## Xenopus laevis blm, RecQ-like DNA helicase BLM

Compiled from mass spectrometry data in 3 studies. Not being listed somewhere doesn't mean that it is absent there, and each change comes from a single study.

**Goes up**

  sperm chromatin re-isolated from Xenopus laevis egg extract; UV-C irradiated DNA vs untreated DNA: 1.8-fold (n=4)
  chromatin-bound proteins from sperm chromatin incubated in Xenopus laevis egg extract; UV-C (2000 J/m2) treated vs untreated sperm chromatin, both in mock-depleted extract: 2.5-fold (n=4)

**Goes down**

  chromatin-bound proteins from sperm chromatin incubated in Xenopus laevis egg extract; Polk depletion vs mock depletion, on UV-C treated sperm chromatin: 4.1-fold (n=4)
  chromatin-bound proteins from sperm chromatin incubated in Xenopus laevis egg extract; Rev1 depletion vs mock depletion, on UV-C treated sperm chromatin: 3.2-fold (n=4)

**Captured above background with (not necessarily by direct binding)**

  antibody pull-downs from Xenopus laevis egg extract; SCAI-N antibody pull-down vs control IgG: quantified only in SCAI-N (n=4)
  DNA-bead pull-downs from Xenopus laevis egg extract; DNA beads vs control: 5.1-fold (n=4)